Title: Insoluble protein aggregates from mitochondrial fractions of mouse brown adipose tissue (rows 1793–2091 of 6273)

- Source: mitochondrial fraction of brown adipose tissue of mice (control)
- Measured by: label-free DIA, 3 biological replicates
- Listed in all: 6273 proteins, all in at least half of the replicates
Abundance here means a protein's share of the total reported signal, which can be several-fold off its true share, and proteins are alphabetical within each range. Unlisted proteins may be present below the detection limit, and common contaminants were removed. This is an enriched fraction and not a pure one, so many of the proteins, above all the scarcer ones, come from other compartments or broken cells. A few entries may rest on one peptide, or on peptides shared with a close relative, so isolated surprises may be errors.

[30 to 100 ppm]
Aars2 (Alanine--tRNA ligase, mitochondrial) [Q14CH7]: known location: mitochondrion; Abcf2 (ATP-binding cassette sub-family F member 2) [Q99LE6]; Abcg2 (Broad substrate specificity ATP-binding cassette transporter ABCG2) [Q7TMS5]: known location: cell membrane and apical cell membrane; Abhd4 ((Lyso)-N-acylphosphatidylethanolamine lipase) [Q8VD66]; Acbd3 (Golgi resident protein GCP60) [Q8BMP6]: known location: Golgi and mitochondrion; Ace (Angiotensin-converting enzyme) [P09470]: known location: cell membrane and cytoplasm; Acot7 (Cytosolic acyl coenzyme A thioester hydrolase) [Q91V12]: known location: cytoplasm and cytosol; Acr (Acrosin) [P23578]; Acsl4 (Long-chain-fatty-acid--CoA ligase 4) [Q9QUJ7]: known location: mitochondrion and peroxisome; Actr1b (Beta-centractin) [Q8R5C5]: known location: cytoplasm and cytoskeleton; Add3 (Gamma-adducin) [Q9QYB5]: known location: cytoplasm and cytoskeleton; Agl (4-alpha-glucanotransferase) [F8VPN4]; Aimp1 (Aminoacyl tRNA synthase complex-interacting multifunctional protein 1) [P31230]: known location: nucleus and cytoplasm; Akr1a1 (Aldo-keto reductase family 1 member A1) [Q9JII6]: known location: cytoplasm and cytosol; Ankfy1 (Rabankyrin-5) [Q810B6]: known location: cytoplasm and endosome membrane; Ap3s1 (AP-3 complex subunit sigma-1) [Q9DCR2]: known location: Golgi and cytoplasmic vesicle membrane; Aplp2 (Amyloid-like protein 2) [Q60709]; Apoc1 (Apolipoprotein C-I) [P34928]: known location: secreted.
Arpc2 (Actin-related protein 2/3 complex subunit 2) [Q9CVB6]: known location: cytoplasm and cytoskeleton; Atl2 (Atlastin-2) [Q6PA06]: known location: endoplasmic reticulum; Atp6v0c (V-type proton ATPase 16 kDa proteolipid subunit c) [P63082]: known location: cytoplasmic vesicle and clathrin-coated vesicle membrane; Atp6v1c1 (V-type proton ATPase subunit C 1) [Q9Z1G3]: known location: cytoplasmic vesicle and secretory vesicle; Atpaf1 (ATP synthase mitochondrial F1 complex assembly factor 1) [Q811I0]: known location: mitochondrion; Atpaf2 (ATP synthase mitochondrial F1 complex assembly factor 2) [Q91YY4]: known location: mitochondrion; B3gat3 (Galactosylgalactosylxylosylprotein 3-beta-glucuronosyltransferase 3) [P58158]: known location: Golgi; Bag3 (BAG family molecular chaperone regulator 3) [Q9JLV1]: known location: nucleus and cytoplasm; Baz1b (Tyrosine-protein kinase BAZ1B) [Q9Z277]: known location: nucleus; Bnip1 (Vesicle transport protein SEC20) [Q6QD59]: known location: endoplasmic reticulum and mitochondrion; Brk1 (Protein BRICK1) [Q91VR8]: known location: cytoplasm and cytoskeleton; C4b (Complement C4-B) [P01029]: known location: secreted and cell surface; Cab39 (Calcium-binding protein 39) [Q06138]: known location: cytoplasm; Camk2g (Calcium/calmodulin-dependent protein kinase type II subunit gamma) [Q923T9]: known location: sarcoplasmic reticulum membrane; Capg (Macrophage-capping protein) [Q99LB4]; Capn5 (Calpain-5) [O08688]; Capns1 (Calpain small subunit 1) [O88456]: known location: cytoplasm and cell membrane; Ccdc93 (Coiled-coil domain-containing protein 93) [Q7TQK5]: known location: early endosome.
Ccser2 (Serine-rich coiled-coil domain-containing protein 2) [Q3UHI0]: known location: cytoplasm and cytoskeleton; Cct7 (T-complex protein 1 subunit eta) [P80313]: known location: cytoplasm; Cd2ap (CD2-associated protein) [Q9JLQ0]: known location: cytoplasm and cytoskeleton; Cdh2 (Cadherin-2) [P15116]: known location: cell membrane and sarcolemma; Cdk5 (Cyclin-dependent kinase 5) [P49615]: known location: nucleus and cytoplasm; Cdk5rap3 (CDK5 regulatory subunit-associated protein 3) [Q99LM2]: known location: endoplasmic reticulum and cytoplasm; Cdkn2aip (CDKN2A-interacting protein) [Q8BI72]: known location: nucleus and nucleoplasm; Cep68 (Centrosomal protein of 68 kDa) [Q8C0D9]: known location: cytoplasm and cytoskeleton; Cers2 (Ceramide synthase 2) [Q924Z4]: known location: endoplasmic reticulum; Cfh (Complement factor H) [P06909]: known location: secreted; Cgnl1 (Cingulin-like protein 1) [Q6AW69]: known location: cell junction and tight junction; Chchd1 (Small ribosomal subunit protein mS37) [Q9CQA6]: known location: mitochondrion and nucleus; Chmp6 (Charged multivesicular body protein 6) [P0C0A3]: known location: endomembrane system and endosome membrane; Cidea (Lipid transferase CIDEA) [O70302]: known location: lipid droplet and nucleus; Cma1 (Chymase) [P21844]: known location: secreted and cytoplasmic granule; Cnn3 (Calponin-3) [Q9DAW9]; Cnot1 (CCR4-NOT transcription complex subunit 1) [Q6ZQ08]: known location: cytoplasm and p-body; Cnp (2',3'-cyclic-nucleotide 3'-phosphodiesterase) [P16330]: known location: membrane and melanosome.
Col15a1 (Collagen alpha-1(XV) chain) [O35206]: known location: secreted and extracellular space; Col4a2 (Collagen alpha-2(IV) chain) [P08122]: known location: secreted and extracellular space; Col6a6 (Collagen alpha-6(VI) chain) [Q8C6K9]: known location: secreted and extracellular space; Commd3 (COMM domain-containing protein 3) [Q63829]: known location: cytoplasm and nucleus; Copg2 (Coatomer subunit gamma-2) [Q9QXK3]: known location: cytoplasm and cytosol; Copz1 (Coatomer subunit zeta-1) [P61924]: known location: cytoplasm and Golgi; Coq10b (Coenzyme Q-binding protein COQ10 homolog B, mitochondrial) [Q3THF9]: known location: mitochondrion; Coq4 (Ubiquinone biosynthesis protein COQ4 homolog, mitochondrial) [Q8BGB8]: known location: mitochondrion; Coq8b (Atypical kinase COQ8B, mitochondrial) [Q566J8]: known location: mitochondrion and cytoplasm; Cox11 (Cytochrome c oxidase assembly protein COX11, mitochondrial) [Q6P8I6]: known location: mitochondrion; Cpne3 (Copine-3) [Q8BT60]: known location: nucleus and cytoplasm; Cryz (Quinone oxidoreductase) [P47199]: known location: cytoplasm; Cse1l (Exportin-2) [Q9ERK4]: known location: cytoplasm and nucleus; Csl (Citrate synthase) [Q80X68]; Ctss (Cathepsin S) [O70370]: known location: lysosome and secreted; Cul5 (Cullin-5) [Q9D5V5]: known location: nucleus; Cyp27a1 (Sterol 26-hydroxylase, mitochondrial) [Q9DBG1]: known location: mitochondrion; Cyp2e1 (Cytochrome P450 2E1) [Q05421]: known location: endoplasmic reticulum and microsome membrane.
Ddah2 (Putative hydrolase DDAH2) [Q99LD8]: known location: cytoplasm and mitochondrion; Ddx17 (Probable ATP-dependent RNA helicase DDX17) [Q501J6]: known location: nucleus and nucleolus; Dennd1a (DENN domain-containing protein 1A) [Q8K382]: known location: cytoplasmic vesicle and clathrin-coated vesicle membrane; Dhdh (Trans-1,2-dihydrobenzene-1,2-diol dehydrogenase) [Q9DBB8]; Diaph1 (Protein diaphanous homolog 1) [O08808]: known location: cell membrane and cell projection; Dmac2l (ATP synthase subunit s, mitochondrial) [Q9CRA7]: known location: mitochondrion; Dnaja2 (DnaJ homolog subfamily A member 2) [Q9QYJ0]: known location: membrane; Dnajc3 (DnaJ homolog subfamily C member 3) [Q91YW3]: known location: endoplasmic reticulum; Dnajc7 (DnaJ homolog subfamily C member 7) [Q9QYI3]: known location: cytoplasm and nucleus; Dock7 (Dedicator of cytokinesis protein 7) [Q8R1A4]: known location: cell projection and axon; Dpysl3 (Dihydropyrimidinase-related protein 3) [E9PWE8]; Dtx3l (E3 ubiquitin-protein ligase DTX3L) [Q3UIR3]: known location: cytoplasm and nucleus; Dut (Deoxyuridine 5'-triphosphate nucleotidohydrolase) [Q9CQ43]: known location: nucleus; Dync1i2 (Cytoplasmic dynein 1 intermediate chain 2) [O88487]: known location: cytoplasm and cytoskeleton; Ehbp1l1 (EH domain-binding protein 1-like protein 1) [E9QP49]; Eif2a (Eukaryotic translation initiation factor 2A) [Q8BJW6]; Eif2b4 (Translation initiation factor eIF2B subunit delta) [Q61749]: known location: cytoplasm and cytosol; Eif2b5 (Translation initiation factor eIF2B subunit epsilon) [Q8CHW4]: known location: cytoplasm and cytosol.
Eif3i (Eukaryotic translation initiation factor 3 subunit I) [Q9QZD9]: known location: cytoplasm; Eif3l (Eukaryotic translation initiation factor 3 subunit L) [Q8QZY1]: known location: cytoplasm; Elavl1 (ELAV-like protein 1) [P70372]: known location: cytoplasm and nucleus; Elob (Elongin-B) [P62869]: known location: nucleus; Eloc (Elongin-C) [P83940]: known location: nucleus; Emc7 (Endoplasmic reticulum membrane protein complex subunit 7) [Q9EP72]: known location: endoplasmic reticulum; Exoc4 (Exocyst complex component 4) [O35382]: known location: midbody and midbody ring; Exoc6b (Exocyst complex component 6B) [A6H5Z3]; F2 (Prothrombin) [P19221]; Farsa (Phenylalanine--tRNA ligase alpha subunit) [Q8C0C7]: known location: cytoplasm; Fermt3 (Fermitin family homolog 3) [Q8K1B8]: known location: cell projection and podosome; Fgd5 (FYVE, RhoGEF and PH domain-containing protein 5) [Q80UZ0]: known location: cytoplasm and cytoskeleton; Fmnl2 (Formin-like protein 2) [A2APV2]; Fmr1 (Fragile X messenger ribonucleoprotein 1) [P35922]: known location: cytoplasm and cytoplasmic ribonucleoprotein granule; Folr2 (Folate receptor beta) [Q05685]: known location: cell membrane; Git1 (ARF GTPase-activating protein GIT1) [Q68FF6]: known location: cytoplasm and presynapse; Gja1 (Gap junction alpha-1 protein) [P23242]: known location: cell membrane and cell junction; Gle1 (mRNA export factor GLE1) [Q8R322]: known location: nucleus and cytoplasm.
Gm17949 (Nucleoside-diphosphate kinase) [A0A1B0GRV7]; Gmpr (GMP reductase 1) [Q9DCZ1]; Gng7 (Guanine nucleotide-binding protein G(I)/G(S)/G(O) subunit gamma-7) [Q61016]: known location: cell membrane; Gp1bb (Platelet glycoprotein Ib beta chain) [P56400]: known location: membrane; Gsk3b (Glycogen synthase kinase-3 beta) [Q9WV60]: known location: cytoplasm and nucleus; Gtpbp1 (GTP-binding protein 1) [O08582]: known location: cytoplasm; Gtpbp8 (GTP-binding protein 8) [Q9CY28]; Gyg1 (Glycogenin-1) [Q9R062]: known location: cytoplasm and nucleus; H13 (Histocompatibility 13) [A3KGR9]; H2-Ab1 (H-2 class II histocompatibility antigen, A beta chain) [P14483]: known location: membrane; Hcfc1 (Host cell factor 1) [Q61191]: known location: nucleus and cytoplasm; Hexa (Beta-hexosaminidase subunit alpha) [P29416]: known location: lysosome; Hnrnpa3 (Heterogeneous nuclear ribonucleoprotein A3) [Q8BG05]: known location: nucleus; Hnrnpd (Heterogeneous nuclear ribonucleoprotein D0) [Q60668]: known location: nucleus and cytoplasm; Hnrnpll (Heterogeneous nuclear ribonucleoprotein L-like) [Q921F4]; Hnrnpul2 (Heterogeneous nuclear ribonucleoprotein U-like protein 2) [Q00PI9]: known location: nucleus; Hook3 (Protein Hook homolog 3) [Q8BUK6]: known location: cytoplasm and cytoskeleton; Hp1bp3 (Heterochromatin protein 1-binding protein 3) [Q3TEA8]: known location: nucleus and chromosome.
Hrg (Histidine-rich glycoprotein) [Q9ESB3]: known location: secreted; Hspa13 (Heat shock 70 kDa protein 13) [Q8BM72]: known location: microsome and endoplasmic reticulum; Hspa4 (Heat shock 70 kDa protein 4) [Q3U2G2]; Iba57 (Iron-sulfur cluster assembly factor IBA57, mitochondrial) [Q8CAK1]: known location: mitochondrion; Igbp1 (Immunoglobulin-binding protein 1) [Q61249]: known location: cytoplasm; Ilvbl (2-hydroxyacyl-CoA lyase 2) [Q8BU33]: known location: endoplasmic reticulum; Ipo9 (Importin-9) [Q91YE6]: known location: cytoplasm and nucleus; Iqgap2 (Ras GTPase-activating-like protein IQGAP2) [Q3UQ44]; Iscu (Iron-sulfur cluster assembly enzyme ISCU) [Q9D7P6]: known location: mitochondrion; Itfg1 (T-cell immunomodulatory protein) [Q99KW9]: known location: secreted and membrane; Itm2c (Integral membrane protein 2C) [Q91VK4]: known location: lysosome and cell membrane; Itsn2 (Intersectin-2) [Q9Z0R6]: known location: cytoplasm; Jup (Junction plakoglobin) [Q02257]: known location: cell junction and adherens junction; Kif1c (Kinesin-like protein KIF1C) [O35071]: known location: cytoplasm and cytoskeleton; Kif2a (Kinesin-like protein KIF2A) [P28740]: known location: cytoplasm and cytoskeleton; Klhl9 (Kelch-like protein 9) [Q6ZPT1]; Krt19 (Keratin, type I cytoskeletal 19) [P19001]; Lamb2 (Laminin subunit beta-2) [Q61292]: known location: secreted and extracellular space.
Lamp1 (Lysosome-associated membrane glycoprotein 1) [P11438]: known location: lysosome and endosome membrane; Lars2 (Probable leucine--tRNA ligase, mitochondrial) [Q8VDC0]: known location: mitochondrion; Lemd2 (LEM domain-containing protein 2) [Q6DVA0]: known location: nucleus and cytoplasm; Lgals3bp (Galectin-3-binding protein) [Q07797]: known location: secreted and extracellular space; Lgals8 (Galectin-8) [Q9JL15]: known location: cytoplasmic vesicle and cytoplasm; Lias (Lipoyl synthase, mitochondrial) [Q99M04]: known location: mitochondrion; Lima1 (LIM domain and actin-binding protein 1) [Q9ERG0]: known location: cytoplasm and cell junction; Llgl2 (LLGL scribble cell polarity complex component 2) [Q3TJ91]: known location: cytoplasm; Lum (Lumican) [P51885]: known location: secreted and extracellular space; Lyrm7 (Complex III assembly factor LYRM7) [Q9DA03]: known location: mitochondrion; Man2a2 (Alpha-mannosidase 2x) [Q8BRK9]: known location: Golgi; Map2k2 (Dual specificity mitogen-activated protein kinase kinase 2) [Q63932]: known location: cytoplasm and membrane; Mapt (Microtubule-associated protein tau) [P10637]: known location: cytoplasm and cytosol; Mark2 (Serine/threonine-protein kinase MARK2) [Q05512]: known location: cell membrane and lateral cell membrane; Mcrip2 (MAPK regulated corepressor interacting protein 2) [Q9CQB2]: known location: cytoplasm and stress granule; Mipep (Mitochondrial intermediate peptidase) [A6H611]: known location: mitochondrion; Mmab (Corrinoid adenosyltransferase MMAB) [Q9D273]: known location: mitochondrion; Mms19 (MMS19 nucleotide excision repair protein homolog) [Q9D071]: known location: nucleus and cytoplasm.
Mpst (3-mercaptopyruvate sulfurtransferase) [Q99J99]: known location: cytoplasm and mitochondrion; Mpv17 (Mitochondrial inner membrane protein Mpv17) [P19258]: known location: mitochondrion; Mrm2 (rRNA methyltransferase 2, mitochondrial) [Q9CPY0]: known location: mitochondrion; Mrpl42 (Large ribosomal subunit protein mL42) [Q9CPV3]: known location: mitochondrion; Mrpl51 (Large ribosomal subunit protein mL51) [Q9CPY1]: known location: mitochondrion; Mrpl58 (Large ribosomal subunit protein mL62) [Q8R035]: known location: mitochondrion; Mrps16 (Small ribosomal subunit protein bS16m) [Q9CPX7]: known location: mitochondrion; Mrps25 (Small ribosomal subunit protein mS25) [Q9D125]: known location: mitochondrion; Msi2 (RNA-binding protein Musashi homolog 2) [Q920Q6]: known location: cytoplasm; Msra (Mitochondrial peptide methionine sulfoxide reductase) [Q9D6Y7]: known location: mitochondrion and cytoplasm; Mtus1 (Microtubule-associated tumor suppressor 1 homolog) [Q5HZI1]: known location: mitochondrion and Golgi; Myh10 (Myosin-10) [Q61879]: known location: cell projection and lamellipodium; Myh15 (Myosin, heavy chain 15) [E9Q264]; Myo1d (Unconventional myosin-Id) [Q5SYD0]: known location: cytoplasm and perikaryon; Ndufaf7 (Protein arginine methyltransferase NDUFAF7, mitochondrial) [Q9CWG8]: known location: mitochondrion; Nfib (Nuclear factor 1 B-type) [P97863]: known location: nucleus; Nmnat1 (Nicotinamide/nicotinic acid mononucleotide adenylyltransferase 1) [Q9EPA7]: known location: nucleus and cytoplasm; Nolc1 (Nucleolar and coiled-body phosphoprotein 1) [E9Q5C9]: known location: nucleus and nucleolus.
Npr3 (Atrial natriuretic peptide receptor 3) [P70180]: known location: cell membrane; Nrac (Nutritionally-regulated adipose and cardiac-enriched protein) [Q8BNX7]: known location: cell membrane; Nsfl1c (NSFL1 cofactor p47) [Q9CZ44]: known location: nucleus and Golgi; Nudt16 (U8 snoRNA-decapping enzyme) [Q6P3D0]: known location: nucleus and nucleolus; Nudt8 (Mitochondrial coenzyme A diphosphatase NUDT8) [Q9CR24]: known location: mitochondrion; Oat (Ornithine aminotransferase, mitochondrial) [P29758]: known location: mitochondrion; Ogdhl (Oxoglutarate dehydrogenase (succinyl-transferring)) [B2RXT3]; Otud7b (OTU domain-containing protein 7B) [B2RUR8]: known location: cytoplasm and nucleus; Oxnad1 (Oxidoreductase NAD-binding domain-containing protein 1) [Q8VE38]; Pakap (Paralemmin A kinase anchor protein) [F7AA26]; Pald1 (Paladin) [A0A0R4J007]; Palm (Paralemmin-1) [Q9Z0P4]: known location: cell membrane and cell projection; Pbxip1 (Pre-B-cell leukemia transcription factor-interacting protein 1) [Q3TVI8]: known location: cytoplasm and cytoskeleton; Pcbd2 (4a-hydroxytetrahydrobiopterin dehydratase) [A0A0R4J1R7]; Pck2 (Phosphoenolpyruvate carboxykinase [GTP], mitochondrial) [Q8BH04]: known location: mitochondrion; Pde8a (High affinity cAMP-specific and IBMX-insensitive 3',5'-cyclic phosphodiesterase 8A) [O88502]; Pdf (Peptide deformylase, mitochondrial) [S4R2K0]: known location: mitochondrion; Pdia5 (Protein disulfide-isomerase A5) [Q921X9]: known location: endoplasmic reticulum.
Pdpr (Pyruvate dehydrogenase phosphatase regulatory subunit, mitochondrial) [Q7TSQ8]: known location: mitochondrion; Pdxdc1 (Pyridoxal-dependent decarboxylase domain-containing protein 1) [Q99K01]; Pecam1 (Platelet endothelial cell adhesion molecule) [Q08481]: known location: cell membrane and membrane raft; Pigo (GPI ethanolamine phosphate transferase 3, catalytic subunit) [Q9JJI6]: known location: endoplasmic reticulum; Pitpnc1 (Cytoplasmic phosphatidylinositol transfer protein 1) [Q8K4R4]: known location: cytoplasm and nucleus; Plaat3 (Phospholipase A and acyltransferase 3) [Q8R3U1]: known location: cell membrane and cytoplasm; Plekhm2 (Pleckstrin homology domain-containing family M member 2) [Q80TQ5]: known location: cytoplasm and lysosome; Plod1 (Procollagen-lysine,2-oxoglutarate 5-dioxygenase 1) [Q9R0E2]: known location: rough endoplasmic reticulum membrane; Plod3 (Multifunctional procollagen lysine hydroxylase and glycosyltransferase LH3) [Q9R0E1]: known location: rough endoplasmic reticulum and endoplasmic reticulum; Pls3 (Plastin-3) [Q99K51]: known location: cytoplasm; Plxna1 (Plexin-A1) [P70206]: known location: cell membrane; Pon2 (Serum paraoxonase/arylesterase 2) [Q62086]: known location: membrane; Ppic (Peptidyl-prolyl cis-trans isomerase C) [P30412]: known location: cytoplasm; Ppme1 (Protein phosphatase methylesterase 1) [Q8BVQ5]; Ppp2r2a (Serine/threonine-protein phosphatase 2A 55 kDa regulatory subunit B alpha isoform) [Q6P1F6]; Prkaa1 (5'-AMP-activated protein kinase catalytic subunit alpha-1) [Q5EG47]: known location: cytoplasm and nucleus; Prkaa2 (5'-AMP-activated protein kinase catalytic subunit alpha-2) [Q8BRK8]: known location: cytoplasm and nucleus; Psma7 (Proteasome subunit alpha type-7) [Q9Z2U0]: known location: cytoplasm and nucleus.
Ptbp2 (Polypyrimidine tract-binding protein 2) [Q91Z31]: known location: nucleus; Ptdss1 (Phosphatidylserine synthase 1) [Q99LH2]: known location: endoplasmic reticulum; Ptprg (Receptor-type tyrosine-protein phosphatase gamma) [Q05909]: known location: membrane; Pygm (Glycogen phosphorylase, muscle form) [Q9WUB3]; Pyurf (Protein preY, mitochondrial) [Q9D1C3]: known location: mitochondrion; Qars1 (Glutamine--tRNA ligase) [Q8BML9]: known location: cytoplasm and cytosol; Rab11fip5 (Rab11 family-interacting protein 5) [A0A0N4SW73]; Rab12 (Ras-related protein Rab-12) [P35283]: known location: recycling endosome membrane and lysosome; Rbmxl1 (RNA binding motif protein, X-linked-like-1) [Q91VM5]: known location: nucleus; Rbp4 (Retinol-binding protein 4) [Q00724]: known location: secreted; Rbpms (RNA-binding protein with multiple splicing) [Q9WVB0]: known location: nucleus and cytoplasm; Rcc1 (Regulator of chromosome condensation) [Q8VE37]: known location: nucleus and chromosome; Reep5 (Receptor expression-enhancing protein) [G3X8R0]; Retn (Resistin) [Q99P87]: known location: secreted; Retsat (All-trans-retinol 13,14-reductase) [Q64FW2]: known location: endoplasmic reticulum; Rimoc1 (RAB7A-interacting MON1-CCZ1 complex subunit 1) [Q8BR90]: known location: cytoplasm and cytosol; Rmc1 (Regulator of MON1-CCZ1 complex) [Q8VC42]: known location: lysosome and late endosome membrane; Rnh1 (Ribonuclease inhibitor) [Q91VI7]: known location: cytoplasm and nucleus.
Rptor (Regulatory-associated protein of mTOR) [Q8K4Q0]: known location: cytoplasm and lysosome; Rtn1 (Reticulon-1) [Q8K0T0]: known location: endoplasmic reticulum and Golgi; Rtn3 (Reticulon-3) [Q9ES97]: known location: endoplasmic reticulum and Golgi; Ruvbl2 (RuvB-like 2) [Q9WTM5]: known location: nucleus and nucleoplasm; S100a16 (Protein S100-A16) [D3Z2Y6]; Sbf1 (Myotubularin-related protein 5) [Q6ZPE2]: known location: cytoplasm and perinuclear region; Scrib (Protein scribble homolog) [Q80U72]: known location: cell membrane and cell junction; Sdhaf2 (Succinate dehydrogenase assembly factor 2, mitochondrial) [Q8C6I2]: known location: mitochondrion; Sdhd (Succinate dehydrogenase [ubiquinone] cytochrome b small subunit, mitochondrial) [Q9CXV1]: known location: mitochondrion; Sec16a (Protein transport protein Sec16A) [E9QAT4]: known location: endoplasmic reticulum and Golgi; Sec61b (Protein transport protein Sec61 subunit beta) [Q9CQS8]: known location: endoplasmic reticulum; Serac1 (Protein SERAC1) [Q3U213]: known location: mitochondrion and endoplasmic reticulum; Serpina1e (Alpha-1-antitrypsin 1-5) [Q00898]: known location: secreted; Sf1 (Splicing factor 1) [Q64213]: known location: nucleus; Sfxn2 (Sideroflexin-2) [Q925N2]: known location: mitochondrion; Sgta (Small glutamine-rich tetratricopeptide repeat-containing protein alpha) [Q8BJU0]: known location: cytoplasm and nucleus; Sh2b1 (SH2B adapter protein 1) [Q91ZM2]: known location: cytoplasm and membrane; Sh3pxd2b (SH3 and PX domain-containing protein 2B) [A2AAY5]: known location: cytoplasm and cell projection.
Shmt2 (Serine hydroxymethyltransferase, mitochondrial) [Q9CZN7]: known location: mitochondrion and cytoplasm; Siglec1 (Sialoadhesin) [Q62230]: known location: cell membrane and secreted; Slc1a3 (Excitatory amino acid transporter 1) [P56564]: known location: cell membrane; Slmap (Sarcolemmal membrane-associated protein) [Q3URD3]: known location: cell membrane and sarcolemma; Smim8 (Small integral membrane protein 8) [Q9CQQ0]: known location: membrane; Snf8 (Vacuolar-sorting protein SNF8) [Q9CZ28]: known location: cytoplasm and endosome membrane; Snrnp70 (U1 small nuclear ribonucleoprotein 70 kDa) [Q62376]: known location: nucleus and nucleoplasm; Sqstm1 (Sequestosome-1) [Q64337]: known location: cytoplasmic vesicle and autophagosome; Ssrp1 (FACT complex subunit SSRP1) [Q08943]: known location: nucleus and chromosome; Stab1 (Stabilin-1) [G3X973]; Stat1 (Signal transducer and activator of transcription) [A0A087WSP5]; Stk26 (Serine/threonine-protein kinase 26) [Q99JT2]: known location: cytoplasm and Golgi; Stt3a (Dolichyl-diphosphooligosaccharide--protein glycosyltransferase subunit STT3A) [P46978]: known location: endoplasmic reticulum; Stx6 (Syntaxin-6) [Q9JKK1]: known location: Golgi and recycling endosome membrane; Sugct (Succinyl-CoA:glutarate CoA-transferase) [Q7TNE1]: known location: mitochondrion; Taco1 (Translational activator of cytochrome c oxidase 1) [Q8K0Z7]: known location: mitochondrion; Tagln2 (Transgelin-2) [Q9WVA4]; Tapbp (Tapasin) [Q9R233]: known location: endoplasmic reticulum.
Tbc1d15 (TBC1 domain family member 15) [Q9CXF4]: known location: cytoplasm; Tcirg1 (V-type proton ATPase subunit a) [Q9JHF5]; Tmem120a (Transmembrane protein 120A) [Q8C1E7]: known location: cell membrane and nucleus; Tmem223 (Transmembrane protein 223) [Q9CQE2]: known location: mitochondrion; Tmod1 (Tropomodulin-1) [P49813]: known location: cytoplasm and cytoskeleton; Tmod4 (Tropomodulin-4) [Q9JLH8]: known location: cytoplasm and cytoskeleton; Tnpo1 (Transportin-1) [Q8BFY9]: known location: cytoplasm and nucleus; Tom1 (Target of Myb1 membrane trafficking protein) [O88746]: known location: cytoplasm and endosome membrane; Tomm20 (Mitochondrial import receptor subunit TOM20 homolog) [Q9DCC8]: known location: mitochondrion; Tpd52l2 (Tumor protein D54) [Q9CYZ2]; Trappc8 (Trafficking protein particle complex 8) [A0A286YCX6]; Trim56 (E3 ubiquitin-protein ligase TRIM56) [Q80VI1]: known location: cytoplasm; Trmt112 (Multifunctional methyltransferase subunit TRM112-like protein) [Q9DCG9]: known location: nucleus and nucleoplasm; Twf1 (Twinfilin-1) [Q91YR1]: known location: cytoplasm and cytoskeleton; Tysnd1 (Peroxisomal leader peptide-processing protease) [Q9DBA6]: known location: peroxisome; Ufl1 (E3 UFM1-protein ligase 1) [Q8CCJ3]: known location: endoplasmic reticulum and cytoplasm; Ugt1a6b (UDP-glucuronosyltransferase) [K9J7B2]; Upf1 (Regulator of nonsense transcripts 1) [Q9EPU0]: known location: cytoplasm and p-body.
Uqcc5 (Ubiquinol-cytochrome c reductase complex assembly factor 5) [Q8C1Q6]: known location: mitochondrion; Vamp3 (Vesicle-associated membrane protein 3) [P63024]: known location: early endosome membrane and recycling endosome membrane; Vps25 (Vacuolar protein-sorting-associated protein 25) [Q9CQ80]: known location: cytoplasm and endosome membrane; Vps37c (Vacuolar protein sorting-associated protein 37C) [Q8R105]: known location: late endosome membrane; Vps39 (Vam6/Vps39-like protein) [Q8R5L3]: known location: cytoplasm and lysosome; Vps45 (Vacuolar protein sorting-associated protein 45) [P97390]: known location: Golgi and endosome membrane; Wdr59 (GATOR2 complex protein WDR59) [Q8C0M0]: known location: lysosome; Ybx2 (Y box protein 2) [B2RUF0]; Ykt6 (Synaptobrevin homolog YKT6) [Q9CQW1]: known location: cytoplasm and cytosol; Zc3hav1 (Zinc finger CCCH-type antiviral protein 1) [D3Z5I1]; Zfyve26 (Zinc finger FYVE domain-containing protein 26) [Q5DU37]: known location: cytoplasm and cytoskeleton.